== Myosin-9 (MYH9) in Oreochromis niloticus ==

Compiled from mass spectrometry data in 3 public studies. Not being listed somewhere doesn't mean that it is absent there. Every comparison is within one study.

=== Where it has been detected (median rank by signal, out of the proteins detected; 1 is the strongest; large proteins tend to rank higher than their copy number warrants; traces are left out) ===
* kidney — no. 31 of 1100 (1 study)
* sperm — no. 750 of 2700 (1 study)

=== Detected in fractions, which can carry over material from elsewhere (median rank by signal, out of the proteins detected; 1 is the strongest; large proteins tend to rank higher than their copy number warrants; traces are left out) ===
* scales, hot-water extracted gelatin — no. 83 of 300 (1 study)